Title: Uncharacterized protein (FTN_0855), Francisella tularensis [A0Q678]

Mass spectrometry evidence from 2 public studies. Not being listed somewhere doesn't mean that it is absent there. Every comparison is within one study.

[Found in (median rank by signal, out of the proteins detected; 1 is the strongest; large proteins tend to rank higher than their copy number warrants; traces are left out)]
* cultured cells | no. 210 of 1300 (1 study)

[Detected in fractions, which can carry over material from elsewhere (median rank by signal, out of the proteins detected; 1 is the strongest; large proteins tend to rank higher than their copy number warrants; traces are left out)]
* cultured cells, membranes | no. 210 of 1100 (1 study)

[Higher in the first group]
* membrane-enriched fraction of Francisella tularensis subsp. novicida U112 cultures | lpxD1 null mutant vs wild type, both at 18 °C | 2.7× (n=3)
* membrane-enriched fraction of Francisella tularensis subsp. novicida U112 cultures | lpxD1 null mutant vs wild type, both at 21 °C | 4.3× (n=3)
* membrane-enriched fraction of Francisella tularensis subsp. novicida U112 cultures | lpxD1 null mutant vs wild type, both at 25 °C | 4.9× (n=3)